METTL1 (tRNA (guanine-N(7)-)-methyltransferase) in Sus scrofa

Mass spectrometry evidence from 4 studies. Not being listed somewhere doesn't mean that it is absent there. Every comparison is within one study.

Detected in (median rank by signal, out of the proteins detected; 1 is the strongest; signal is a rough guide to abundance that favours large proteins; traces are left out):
• liver [no. 3000 of 5600 (1 study)]
• lung [no. 3500 of 6100 (1 study)]
• pancreatic ductal organoids [no. 4100 of 8300 (1 study)]
• pancreas [no. 3700 of 6000 (1 study)]